== Galea metabolites at day 14 versus day 3 of S. aureus craniotomy infection in mice ==

A skull bone flap is incubated with Staphylococcus aureus USA300 and reimplanted, producing a bone-associated biofilm infection. The overlying galea, a fibrous layer of the scalp, was homogenized at 14 and at 3 days after infection. Cell-free supernatants were compared by untargeted hydrophilic-interaction LC-MS in negative ion mode.

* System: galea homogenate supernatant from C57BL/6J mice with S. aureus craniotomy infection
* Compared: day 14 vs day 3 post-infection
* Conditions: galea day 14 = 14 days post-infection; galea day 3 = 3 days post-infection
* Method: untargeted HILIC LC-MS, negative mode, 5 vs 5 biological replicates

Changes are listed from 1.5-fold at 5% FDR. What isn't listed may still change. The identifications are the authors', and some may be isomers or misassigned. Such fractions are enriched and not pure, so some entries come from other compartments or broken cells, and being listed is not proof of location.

Of 65 compounds compared, 1 was higher and 5 lower in “galea day 14” than in “galea day 3”.

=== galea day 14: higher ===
Metabolite	Fold change
Uridine	4-fold

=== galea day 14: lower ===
Name	Fold change
AMP	9.5-fold
gamma-Glu-Gln	3.6-fold
Benzoic acid	3.1-fold
Fructosylglycine	2.4-fold
Thymine	1.7-fold

AMP drops about tenfold from its acute day-3 peak while uridine rises, pointing to a shift in extracellular nucleotide turnover as the biofilm matures. At day 3, the galea differs from the brain samples as well as from its own later time points, so the early infected galea has a distinctive profile.